# 14-3-3-like protein (SGF14P) in Glycine max

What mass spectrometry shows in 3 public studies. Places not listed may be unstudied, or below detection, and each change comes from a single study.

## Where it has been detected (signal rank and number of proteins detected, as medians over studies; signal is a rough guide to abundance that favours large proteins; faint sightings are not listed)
  root	rank 1300 of 5500 (1 study)
  leaf	rank 2200 of 7200 (1 study)

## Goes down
  50 mM CaCl2 vs water, in radicles of germinating soybean seeds: 9-fold (n=3)